== Drosophila melanogaster Dmel\CG34228 – HDC05827 ==

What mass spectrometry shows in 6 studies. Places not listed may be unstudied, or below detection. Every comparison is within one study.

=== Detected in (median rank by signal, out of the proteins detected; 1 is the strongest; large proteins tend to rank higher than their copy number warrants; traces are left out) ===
• prepupa: rank 1400 of 6900 (1 study)
• larva: rank 2100 of 5100 (2 studies, 1400 to 2800)
• flight muscle: rank 1400 of 2200 (1 study)
• S2R+ cells: rank 2200 of 4200 (1 study)

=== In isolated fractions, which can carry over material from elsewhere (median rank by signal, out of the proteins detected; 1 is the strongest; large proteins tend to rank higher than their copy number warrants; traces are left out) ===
• S2 cells, lipid droplets: rank 1100 of 4100 (1 study)

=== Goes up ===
• Drosophila S2R+ cells | Fl(2)d knockdown vs lacZ control knockdown | 1.6x (n=4)

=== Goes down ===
• indirect flight muscles of adult Drosophila melanogaster | salm knockdown vs wild type | 2.4x (n=2)